Title: RHBDD2 (Rhomboid domain-containing protein 2) in Homo sapiens [Q6NTF9]

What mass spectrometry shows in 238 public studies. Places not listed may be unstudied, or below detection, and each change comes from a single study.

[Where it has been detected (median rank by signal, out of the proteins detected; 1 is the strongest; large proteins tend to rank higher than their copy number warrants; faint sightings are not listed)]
- dentate gyrus: no. 1000 of 4900 (1 study)
- jejunal enteroids: no. 1200 of 6700 (1 study)
- NCI-H660 cells: no. 1600 of 9500 (1 study)
- iPSC-derived dopaminergic neurons: no. 1600 of 8800 (1 study)
- pancreatic islets: no. 1500 of 6900 (1 study)
- LGG275 astrocytoma cells: no. 1300 of 5300 (1 study)
- jejunal enterocytes: no. 1400 of 6200 (1 study)
- differentiated neural progenitor cells: no. 1600 of 5900 (1 study)
- adrenal gland: no. 1600 of 6300 (1 study)
- patient-derived tumoroids: no. 2000 of 6600 (1 study)
- jejunal mucosa: no. 2000 of 6400 (1 study)
- intestinal organoid monolayers (Homo sapiens with microbial community): no. 2100 of 6300 (1 study)
- low-grade serous ovarian cancer cells: no. 1500 of 3400 (1 study)
- colorectal cancer organoids: no. 2200 of 6400 (1 study)
- HMy2.C1R cells: no. 2600 of 7700 (1 study)
- hippocampal graft (Homo sapiens with Mus musculus): no. 2600 of 7600 (1 study)
- U2OS cells: no. 2700 of 7700 (4 studies, 1200 to 4200)
- RH36 cells: no. 2000 of 4300 (1 study)
- brain: no. 2300 of 5500 (2 studies, 2000 to 2600)
- nasal epithelium ALI culture: no. 2100 of 4300 (1 study)
- KM12 cells: no. 2700 of 6700 (1 study)
- nasal epithelium ALI culture (Homo sapiens with Severe acute respiratory syndrome coronavirus 2): no. 2200 of 4300 (1 study)
- patient-derived glioblastoma cells: no. 2200 of 4100 (1 study)
- granulosa cells: no. 2000 of 3400 (1 study)
- OVCAR-8 cells: no. 2600 of 6000 (1 study)
- intestinal epithelial cell monolayers: no. 2500 of 5500 (1 study)
- 22Rv1 cells: no. 2900 of 7300 (1 study)
- cerebral organoids: no. 2900 of 7200 (2 studies, 1800 to 4000)
- KCNR cells: no. 3200 of 8700 (1 study)
- A549 cells (Homo sapiens with Influenza A virus): no. 3200 of 8600 (3 studies, 2900 to 3900)
- T-REx-293 cells: no. 3300 of 8900 (1 study)
- Mast97 cells: no. 3300 of 8700 (1 study)
- MCF7 cells: no. 2800 of 6400 (11 studies, middle half 2100 to 4000)
- dermal fibroblasts: no. 3100 of 7500 (2 studies, 3000 to 3200)
- OV231 cells: no. 3000 of 7200 (1 study)
- neurons: no. 2700 of 5800 (1 study)
- telencephalic organoids: no. 2800 of 5900 (1 study)
- RD cells: no. 3200 of 7700 (2 studies, 2800 to 3600)
- SiHa cells (Homo sapiens with Human papillomavirus type 16): no. 2300 of 3900 (1 study)
- enteroids: no. 2900 of 6300 (1 study)
- prostate cancer cells: no. 3300 of 8400 (2 studies, 2900 to 3800)
- diffuse intrinsic pontine glioma cells: no. 2100 of 3300 (1 study)
- LNCaP cells: no. 3000 of 6400 (4 studies, 1900 to 3900)
- temporal cortex: no. 2600 of 4800 (2 studies, 2400 to 2900)
- double-positive cells: no. 2900 of 5800 (1 study)
- CD4+ T cells: no. 3300 of 7700 (1 study)
- articular chondrocytes: no. 3300 of 7200 (1 study)
- T47D cells: no. 3000 of 5900 (3 studies, 2300 to 3700)
- brain organoids (Homo sapiens with Oropouche virus): no. 2800 of 5200 (1 study)
- MAST109 cells: no. 3700 of 8700 (1 study)
- trophectoderm-like cells: no. 3700 of 8600 (1 study)
- Calu-3 cells (Homo sapiens with Severe acute respiratory syndrome coronavirus 2): no. 3000 of 5800 (2 studies, 2300 to 3800)
- nasal mucosa: no. 2500 of 4000 (1 study)
- BE(2)-C cells: no. 3500 of 7400 (1 study)
- skin organoid epidermis: no. 3500 of 7100 (1 study)
- PSN1 cells: no. 3900 of 8900 (1 study)
- neural progenitor cells: no. 3400 of 6500 (2 studies, 2800 to 4000)
- PC-3 cells: no. 4000 of 9000 (1 study)
- astrocytes: no. 3200 of 5600 (1 study)
- bile duct: no. 2900 of 4600 (1 study)
- A549-ACE2 cells: no. 3200 of 5700 (1 study)
- glioblastoma cells: no. 4000 of 8700 (2 studies, 3000 to 5000)
- A549 cells (Homo sapiens with Human adenovirus C serotype 5): no. 3200 of 5600 (1 study)
- organotypic epidermis: no. 3600 of 6700 (1 study)
- cortical organoids: no. 3100 of 4900 (2 studies, 3100 to 3200)
- THP-1 cells: no. 3100 of 4800 (1 study)
- iPSC-derived neurons: no. 3900 of 7500 (4 studies, 1900 to 4500)
- astrocytes (Homo sapiens with Human immunodeficiency virus 1 with Severe acute respiratory syndrome coronavirus 2): no. 3300 of 5600 (1 study)
- astrocytes (Homo sapiens with Severe acute respiratory syndrome coronavirus 2): no. 3300 of 5600 (1 study)
- hippocampus: no. 3300 of 5300 (1 study)
- cultured cancer cells: no. 4100 of 8300 (1 study)
- IMR-90 cells: no. 3900 of 7500 (1 study)
- A2780 cells: no. 3900 of 7600 (2 studies, 3100 to 4800)
- HepG2 cells: no. 4100 of 8200 (5 studies, 3300 to 5700)
- A549-ACE2 cells (Homo sapiens with Severe acute respiratory syndrome coronavirus 2): no. 3400 of 5700 (1 study)
- CA1 region of hippocampus: no. 3300 of 5300 (1 study)
- Huh7 cells: no. 4200 of 8600 (2 studies, 4100 to 4400)
- COR-L24 cells: no. 4200 of 8500 (1 study)
- HEK293T cells: no. 4200 of 8500 (5 studies, 3400 to 5600)
- MIA PaCa-2 cells: no. 3700 of 6500 (4 studies, 2900 to 4100)
- DLD-1 cells: no. 4500 of 9300 (2 studies, 3600 to 5300)
- Panc-1 cells: no. 3900 of 7100 (4 studies, 2800 to 4900)
- entorhinal cortex: no. 3200 of 4800 (1 study)
- BT-549 cells: no. 3900 of 7000 (1 study)
- prostate cancer organoids: no. 3900 of 7100 (1 study)
- SH-SY5Y cells: no. 4300 of 8400 (9 studies, middle half 3300 to 4300)
- AC16 cells: no. 3800 of 6500 (2 studies, 3700 to 3900)
- N/TERT-1 keratinocytes: no. 3900 of 6900 (1 study)
- embryoid bodies: no. 4000 of 7200 (1 study)
- Ewing sarcoma cells: no. 4000 of 7300 (1 study)
- MRC-5 cells: no. 3600 of 5900 (1 study)
- A549 cells: no. 4200 of 7700 (8 studies, middle half 3300 to 4400)
- A375 cells: no. 4200 of 8000 (3 studies, 3600 to 5300)
- monocyte-derived macrophages: no. 3800 of 6300 (2 studies, 3700 to 3900)
- SW480 cells: no. 4300 of 7900 (5 studies, 2900 to 4800)
- HEK293 cells: no. 4100 of 7200 (14 studies, middle half 2900 to 4700)
- A549 cells (Homo sapiens with Influenza B virus): no. 3500 of 5300 (1 study)
- ovarian tumor: no. 4300 of 7700 (2 studies, 4000 to 4500)
- A549-ACE2 cells (Homo sapiens with Severe acute respiratory syndrome-related coronavirus): no. 3700 of 5700 (1 study)
- anterior lens capsule: no. 3600 of 5500 (1 study)
- hepatocytes: no. 3600 of 5200 (1 study)
- NCI-H292 cells: no. 3800 of 6000 (1 study)
- pancreatic neuroendocrine neoplasm: no. 4200 of 7000 (1 study)
- liver spheroids: no. 3900 of 5900 (1 study)
- MRC-5 cells (Homo sapiens with Simian adenovirus Y25 with Severe acute respiratory syndrome coronavirus 2): no. 3900 of 5900 (1 study)
- A673 cells: no. 4100 of 6300 (1 study)
- exocrine pancreas: no. 4200 of 6700 (1 study)
- prefrontal cortex: no. 4800 of 8500 (1 study)
- OVCAR-3 cells: no. 4800 of 8700 (2 studies, 4500 to 5100)
- HCT116 cells: no. 4600 of 7700 (4 studies, 4000 to 7200)
- HUVEC: no. 4500 of 7500 (2 studies, 4000 to 5000)
- NCI-H2030 cells: no. 4100 of 6200 (1 study)
- HAP1 cells: no. 4600 of 7900 (2 studies, 4100 to 5200)
- iPSC-derived astrocytes (Homo sapiens with JC polyomavirus): no. 4600 of 7600 (1 study)
- TT cells: no. 4800 of 8100 (1 study)
- A549 cells (Homo sapiens with Simian adenovirus Y25 with Severe acute respiratory syndrome coronavirus 2): no. 4300 of 6400 (1 study)
- pericytes: no. 4300 of 6500 (1 study)
- LS174T cells: no. 4100 of 6000 (1 study)
- HT-29 cells: no. 5100 of 9100 (3 studies, 4400 to 5800)
- medulloblastoma tumor: no. 4900 of 8300 (1 study)
- medulloblastoma: no. 4700 of 7700 (2 studies, 4600 to 4800)
- MCF10A cells: no. 4600 of 7400 (3 studies, 4400 to 5600)
- GSC456 glioblastoma stem cells: no. 4500 of 7000 (1 study)
- pericytes (Homo sapiens with Human immunodeficiency virus 1 with Severe acute respiratory syndrome coronavirus 2): no. 4400 of 6500 (1 study)
- Jurkat cells: no. 4700 of 7500 (3 studies, 3400 to 5700)
- iPSC-derived macrophages: no. 5200 of 9100 (1 study)
- endothelial colony forming cells: no. 5000 of 8300 (1 study)
- lung adenocarcinoma cells: no. 4600 of 7100 (2 studies, 3800 to 5500)
- SW620 cells: no. 4900 of 7900 (1 study)
- iPSC-derived astrocytes: no. 4500 of 6800 (3 studies, 2400 to 4800)
- glioma stem cells: no. 4600 of 6800 (2 studies, 2200 to 6900)
- iPSC-derived neural cells: no. 5000 of 8300 (1 study)
- AsPC-1 cells: no. 4500 of 6700 (1 study)
- lung endothelial cells: no. 5100 of 8500 (1 study)
- SEM cells: no. 5100 of 8100 (1 study)
- GAMG cells: no. 5000 of 7400 (1 study)
- valve interstitial cells: no. 5000 of 7600 (1 study)
- kidney endothelial cells: no. 5400 of 8500 (1 study)
- iPSC-derived cardiomyocytes: no. 5500 of 8800 (2 studies, 3700 to 7200)
- LS1034 cells: no. 5200 of 7900 (1 study)
- foreskin fibroblasts: no. 5000 of 7200 (1 study)
- brain endothelial cells: no. 5500 of 8500 (1 study)
- liver endothelial cells: no. 5500 of 8400 (1 study)
- blood outgrowth endothelial cells: no. 5500 of 8300 (1 study)
- HaCaT cells: no. 5800 of 9000 (2 studies, 5700 to 5800)
- Flp-In T-REx 293 cells: no. 5500 of 8300 (1 study)
- aortic endothelial cells: no. 5800 of 8600 (1 study)
- mobilized peripheral blood CD34+ cells: no. 5800 of 8300 (1 study)
- cardiac endothelial cells: no. 5800 of 8400 (1 study)
- SW1463 cells: no. 5900 of 8600 (1 study)
- lymphoma cell lines: no. 6100 of 9100 (1 study)
- lung: no. 6100 of 8800 (3 studies, 3800 to 6400)
- head and neck squamous cell carcinoma tumor: no. 6400 of 9200 (1 study)
- LS180 cells: no. 7500 of 11000 (1 study)

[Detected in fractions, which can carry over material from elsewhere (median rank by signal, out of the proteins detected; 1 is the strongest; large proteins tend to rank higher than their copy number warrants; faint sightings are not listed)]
- NB-EBC1 cells, plasma membrane: no. 600 of 5000 (1 study)
- NLF cells, plasma membrane: no. 580 of 4300 (1 study)
- NBL-S cells, plasma membrane: no. 640 of 4800 (1 study)
- SK-N-BE(2)-C cells, plasma membrane: no. 680 of 4900 (1 study)
- neuroblastoma xenograft, plasma membrane: no. 870 of 4400 (1 study)
- SH-SY5Y cells, plasma membrane: no. 1000 of 4600 (1 study)
- IMR-5 cells, plasma membrane: no. 1000 of 4500 (1 study)
- SK-N-AS cells, plasma membrane: no. 1100 of 4400 (1 study)
- NGP cells, plasma membrane: no. 1500 of 5500 (1 study)
- glioblastoma cells, mitochondria-associated membranes: no. 1800 of 7500 (1 study)

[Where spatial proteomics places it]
- endoplasmic reticulum (UniProt gives Golgi): A549 cells
- golgi apparatus: HEK293 cells

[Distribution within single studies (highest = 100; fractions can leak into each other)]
- central nervous system cancer cell lines 100, biliary tract cancer cell lines 100, upper aerodigestive tract cancer cell lines 78, soft tissue cancer cell lines 72, down to haematopoietic and lymphoid cancer cell lines 31
- G-361 cells 100, SH-4 cells 79, SK-MEL-3 cells 45, RPMI-7951 cells 44, down to SK-MEL-1 cells 23
- Jurkat cells 100, COG-LL-317 cells 90, PF-382 cells 84, PEER cells 84, down to NALL-1 cells 42
- COR-L24 cells 100, TT cells 60, SU.86.86 cells 25, KYSE-270 cells 9
- fractions of HEK293T cells: REEP5-positive ER membrane vesicles 100, microsomes 9, whole 2

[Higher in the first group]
- human 1BR3-hTERT immortalized fibroblasts | 6 Gy irradiation (48 h) vs untreated, in PBRM1 knockout cells | 1.5× (n=2)
- human A549 cells | influenza A virus infection (18 h) vs mock | 1.6× (n=3)
- surgically resected breast tissue from patients with triple-negative breast cancer | triple-negative breast tumor vs matched adjacent non-tumor tissue | 3× (n=9)
- embryoid bodies differentiated from human hi12 iPSCs vs human hi12 induced pluripotent stem cells | embryoid bodies vs iPSCs | 1.7× (n=3)
- human HEK293 cells | COX6B1 knockout vs wild type | 1.9× (n=3)
- NP-40-insoluble fraction of human IMR90 lung fibroblasts | replicative senescent vs proliferative, both ATP-supplemented | 1.5× (n=4)
- human iPSC-derived cells carrying doxycycline-inducible NGN2, cultured feeder-free | day 7 of neuronal induction vs undifferentiated iPSCs | 2.8× (n=3)
- human iPSC-derived cells carrying doxycycline-inducible NGN2, cultured feeder-free | day 14 of neuronal induction vs undifferentiated iPSCs | 3.6× (n=3)
- human induced pluripotent stem cells differentiated into keratinocytes in culture | day 17 of differentiation vs day 0 | 2.4× (n=5)
- human KOLF2.1J iPSCs differentiated into neurons in culture | day 3 of neuronal differentiation vs undifferentiated iPSCs | 1.9× (n=5)
- human KOLF2.1J iPSCs differentiated into neurons in culture | day 7 of neuronal differentiation vs undifferentiated iPSCs | 3.5× (n=5)
- human KOLF2.1J iPSCs differentiated into neurons in culture | day 10 of neuronal differentiation vs undifferentiated iPSCs | 2.5× (n=5)
- human KOLF2.1J iPSCs differentiated into neurons in culture | day 14 of neuronal differentiation vs undifferentiated iPSCs | 3.2× (n=5); this study has 2 more such comparisons
- human Ff-I01 iPSCs differentiated into hepatocyte-like cells in 2D culture | day 4 of differentiation vs day 0 iPSCs | 3.1× (n=2)
- human Ff-I01 iPSCs differentiated into hepatocyte-like cells in 2D culture | day 7 of differentiation vs day 0 iPSCs | 5.1× (n=3)
- human Ff-I01 iPSCs differentiated into hepatocyte-like cells in 2D culture | day 9 of differentiation vs day 0 iPSCs | 5.1× (n=3)
- human Ff-I01 iPSCs differentiated into hepatocyte-like cells in 2D culture | day 11 of differentiation vs day 0 iPSCs | 4.2× (n=3); this study has 3 more such comparisons
- human LNCaP prostate cancer cells vs human RWPE-1 benign prostate epithelial cells | LNCaP prostate cancer cells vs benign RWPE-1 cells, both in MEM | 1.5× (n=3)
- human LUHMES cells differentiated towards neurons in culture | day 15 of differentiation vs day 0, wild type | 2.7× (n=3)
- pancreatic cells differentiated in vitro from human embryonic stem cell line HUES8 | day 59 duct-like organoids vs day 13 pancreatic progenitors | 1.4× (n=3)
- human ReNcell neural stem cells differentiated into neurons | day 3 vs day 0 of neuronal induction, 2D culture | 1.7× (n=2)
- human ReNcell neural stem cells differentiated into neurons | day 8 vs day 0 of neuronal induction, 2D culture | 1.5× (n=2)
- human ReNcell neural stem cells differentiated into neurons | day 18 vs day 0 of neuronal induction, 2D culture | 1.6× (n=2)
- human ReNcell neural stem cells differentiated into neurons | day 18 vs day 0 of neuronal induction, 3D culture | 1.3× (n=2)
- human RPE1 cells arrested in G1 with palbociclib | palbociclib alone (enlarged) vs palbociclib plus Torin1 for 6 days | 2.4× (n=3)
- human SEM B-cell acute lymphoblastic leukemia cells carrying an auxin-inducible degron on CTCF | CTCF degradation by IAA (24 h) vs untreated | 1.4× (n=3)
- human SEM B-cell acute lymphoblastic leukemia cells carrying an auxin-inducible degron on CTCF | CTCF degradation by IAA (48 h) vs untreated | 1.4× (n=3)
- in vitro differentiated human SGBS adipocytes | 10 µM TCBPS vs DMSO (8 days) | 1.6× (n=4)
- human SH-SY5Y neuroblastoma cells | retinoic acid (7 days) vs vehicle | 1.5× (n=3)
- human SH-SY5Y neuroblastoma cells | differentiated vs undifferentiated, wild type | 1.8× (n=3)
- human SH-SY5Y neuroblastoma cells | FT671 vs DMSO, undifferentiated | 2.9× (n=3)
- human SH-SY5Y neuroblastoma cells | retinoic acid in 10% FBS for 6 days vs undifferentiated | 4.6× (n=3)
- human SH-SY5Y neuroblastoma cells | retinoic acid then retinoic acid plus TPA in 10% FBS for 6 days vs undifferentiated | 3.9× (n=3)
- human SW620 colorectal cancer cells | oxaliplatin vs untreated, both with OGT knockdown | 3.7× (n=3)

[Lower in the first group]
- differentiated polarized monolayers of human ARPE-19 cells | LPS (24 h) vs untreated | 1.4× (n=3)
- human ASC/TERT1 adipose-derived mesenchymal stem cells carrying an empty vector | osteogenic induction for 14 days vs growth medium (day 0), mock control cells | 2.9× (n=3)
- brain organoids derived from human induced pluripotent stem cells | prototypic OROV BeAn infection vs mock | 1.9× (n=3)
- human Calu-3 cells | SARS-CoV-2 infection (24 h) vs mock | 1.3× (n=3)
- cultured human cells (FamC set) | Torin vs DMSO | 1.4× (n=4)
- human HEK293 wild-type cells | hypoxia (1% O2, 1 week) vs normoxia (21% O2) | 1.5× (n=3)
- human HepG2 hepatoma cells | diclofenac plus interleukin-6 vs interleukin-6 alone | 2.1× (n=3)
- human K029A melanoma cells | chronic BRAF-inhibitor resistant vs parental, both DMSO-treated | 2.2× (n=3)
- membrane proteins from human lung adenocarcinoma cell lines | CL1-5 cell line vs CL1-0 cell line | 1.6× (n=3)
- human NCI-H2030 lung cancer cells | CDS2 knockout vs control sgRNA | quantified only in H2030 control (n=4)
- human NCI-H660 cells | compound T (48 h) vs DMSO | 1.5× (n=3)
- hSYN1::dTomato-positive cells FACS-sorted from telencephalic organoids grown from human H9 dual reporter stem cells | day 120 vs day 40 in hSYN1::dTomato+ neurons | 1.4× (n=3)
- human OE33 oesophageal adenocarcinoma cells | radioresistant OE33R vs parental radiosensitive OE33P | 1.6× (n=4)
- human PC3 cells | compound T (48 h) vs DMSO | 10× (n=3)
- laser-microdissected cells from formalin-fixed prostate tissue of a patient with signet ring cell carcinoma | signet ring carcinoma cells vs non-cancerous epithelial cells | 2.4× (n=3)
- in vitro differentiated human SGBS adipocytes | 10 µM TBBPA vs DMSO (4 days) | 8.2× (n=4)
- in vitro differentiated human SGBS adipocytes | 10 µM TCBPA vs DMSO (4 days) | 2.9× (n=4)
- in vitro differentiated human SGBS adipocytes | 10 µM TCBPA vs DMSO (8 days) | 3.4× (n=4)
- trophoblast organoids derived from human trophoblast stem cells | BAP1 overexpression vs control | 2.1× (n=3)
- human U251 glioblastoma cells under continuous temozolomide treatment | temozolomide for 6 days vs untreated | 1.9× (n=5)
- human U251 glioblastoma cells under continuous temozolomide treatment | temozolomide for 10 days vs untreated | 1.5× (n=5)
- human U251 glioblastoma cells under continuous temozolomide treatment | temozolomide for 21 days vs untreated | 1.6× (n=5)
- human UM-Chor1 chordoma cells expressing Cas9 | TBXT-inhibiting DARPin D4 vs control DARPin E3_5, both with non-targeting sgRNA | 1.5× (n=3)
- human UM-Chor1 chordoma cells expressing Cas9 | TBXT-inhibiting DARPin D4 vs control DARPin E3_5, both with IGFBP3 knockout | 1.7× (n=3)
- tissue-engineered human veins | reconditioning with whole blood vs decellularized | 1.8× (n=15)

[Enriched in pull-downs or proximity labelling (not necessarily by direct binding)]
- anti-FLAG pull-downs from human HaCaT keratinocytes expressing FLAG-tagged dengue virus envelope protein | E273T envelope pull-down vs control pull-down | 5.5× (n=3)
- anti-FLAG pull-downs from human Flp-In T-REx HEK293 cells inducibly expressing V5-FLAG-tagged GCase or empty vector | wild-type GCase pull-down vs empty vector control | quantified only in WT GCase (n=2)
- anti-FLAG pull-downs from human Flp-In T-REx HEK293 cells inducibly expressing V5-FLAG-tagged GCase or empty vector | E326K GCase pull-down vs empty vector control | quantified only in E326K GCase (n=2)
- anti-FLAG pull-downs from human Flp-In T-REx HEK293 cells inducibly expressing V5-FLAG-tagged GCase or empty vector | L444P GCase pull-down vs empty vector control | quantified only in L444P GCase (n=2)
- APEX2 proximity-labelling streptavidin pull-downs from human HEK293 Flp-In T-REx cells | APEX2-ULK1 vs APEX2 alone, both with non-targeting siRNA | 3.8× (n=3)
- anti-GFP pull-downs from human HEK293 cells | GFP-NRBP1 pull-down vs wild-type cells (no GFP), both treated with 0.5 M sorbitol for 30 min | 2.3× (n=5, technical repeats)
- human 293T cells expressing APEX2 alone or APEX2-tagged ER exit site components | APEX2-SEC12 vs APEX2 alone, in TECPR2 mutant cells | 6.3× (n=4)
- human 293T cells expressing APEX2 alone or APEX2-tagged ER exit site components | APEX2-SEC16A vs APEX2 alone, in TECPR2 mutant cells | 3.1× (n=4)
- human 293T cells expressing APEX2 alone or APEX2-tagged ER exit site components | APEX2-SEC23B vs APEX2 alone, in TECPR2 mutant cells | 2.4× (n=4)
- human 293T cells expressing APEX2 alone or APEX2-tagged ER exit site components | APEX2-SEC24A vs APEX2 alone, in TECPR2 mutant cells | 3.6× (n=4)
- human 293T cells expressing APEX2 alone or APEX2-tagged ER exit site components | APEX2-SEC31A vs APEX2 alone, in TECPR2 mutant cells | 4.1× (n=4)
- probe-labelled, click-enriched proteins from human HEK293T cells overexpressing ZDHHC15 | ZDHHC15(Y184G) vs wild-type ZDHHC15, both labelled with 20-cPr probe | quantified only in Y184G mutant (n=4)
- probe-labelled, click-enriched proteins from human HEK293T cells overexpressing ZDHHC20 | ZDHHC20(Y181G) vs wild-type ZDHHC20, both labelled with 18-Bz probe | 3× (n=4)
- acyl-biotin exchange pull-downs from human HEK293T cells | with hydroxylamine vs without hydroxylamine | quantified only in with hydroxylamine (n=2)
- click chemistry streptavidin pull-downs (hydroxylamine eluted) from human HEK293T cells | alk-16 labelling vs DMSO, both hydroxylamine eluted | quantified only in alk-16 (n=3)
- anti-myc pull-downs from human HEK293T cells | EMC1-myc (Bpa variants) pull-down vs empty vector control | 2.9× (n=4)
- anti-FLAG pull-downs from mitochondria of human HEK293T cells | TOMM22-FLAG pull-down vs empty vector pull-down | 2.3× (n=4)
- probe-labelled, click-enriched proteins from human PANC-1 cells overexpressing ZDHHC20 | ZDHHC20(Y181G) vs wild-type ZDHHC20, both labelled with 18-Bz probe | 2.5× (n=4)
- biotin-azide Neutravidin pull-downs of photo-crosslinked probe-labelled proteins from human SJSA-1 cells | OB-b3 probe (1 µM) vs null probe (20 µM) | quantified only in OB-b3 probe (n=4)
- BioID proximity-labelled proteins from human T-REx HEK293 cells | Env BioID vs negative control | 3.3× (n=4)
- BioID proximity-labelled proteins from human T-REx HEK293 cells | NS2B BioID vs negative control | 6.7× (n=4)
- BioID proximity-labelled proteins from human T-REx HEK293 cells | NS4A BioID vs negative control | 5.2× (n=4)
- BioID proximity-labelled proteins from human T-REx HEK293 cells | NS4B BioID vs negative control | 4.2× (n=4)
- streptavidin pull-downs of biotinylated proteins from human umbilical vein endothelial cells (HUVEC) | Rab27a-APEX2 pull-down vs NES-APEX2 pull-down | 2.5× (n=3)
- streptavidin pull-downs of biotinylated proteins from human umbilical vein endothelial cells (HUVEC) | Rab3b-APEX2 pull-down vs NES-APEX2 pull-down | 3.1× (n=3)

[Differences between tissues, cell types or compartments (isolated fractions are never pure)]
- Homo sapiens A549 cells | late vs early endosomes, infected without amphotericin B | 4.2× lower (n=3)
- extracellular vesicles isolated by density gradient from postmortem brain tissue of individuals with Alzheimer's disease | density fraction 4 (endo-lysosomal-enriched EVs) vs fraction 1 (plasma membrane-enriched EVs) | 6.1× higher (n=8)
- extracellular vesicles isolated by density gradient from postmortem brain tissue of individuals with Alzheimer's disease | density fraction 7 (mitochondria-enriched EVs) vs fraction 4 (endo-lysosomal-enriched EVs) | 2.5× higher (n=8)
- extracellular vesicles isolated by density gradient from postmortem brain tissue of individuals with Alzheimer's disease | density fraction 8 vs fraction 1 | 18× higher (n=5)
- laser-microdissected epithelial cells from human fallopian tube lesions and high-grade serous carcinoma | FOXJ1-positive vs FOXJ1-negative epithelium | 1.6× higher (n=25)
- Homo sapiens | hSYN1::dTomato+ neurons vs SOX2::EGFP+ progenitors at day 60 | 1.5× higher (n=3)
- Homo sapiens | hSYN1::dTomato+ neurons vs SOX2::EGFP+ progenitors at day 90 | 1.9× higher (n=3)
- Homo sapiens | islets vs exocrine tissue, non-pregnant | 4.7× higher (n=6)